== LOC547993 – Aspartic proteinase, Glycine max ==

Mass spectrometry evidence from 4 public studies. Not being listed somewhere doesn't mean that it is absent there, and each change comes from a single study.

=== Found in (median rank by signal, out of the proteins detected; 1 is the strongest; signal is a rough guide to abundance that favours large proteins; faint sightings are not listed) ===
root  rank 880 of 5500 (1 study)
radicle  rank 940 of 3100 (1 study)
leaf  rank 2400 of 7200 (1 study)
alternative protein food  rank 2600 of 4300 (1 study)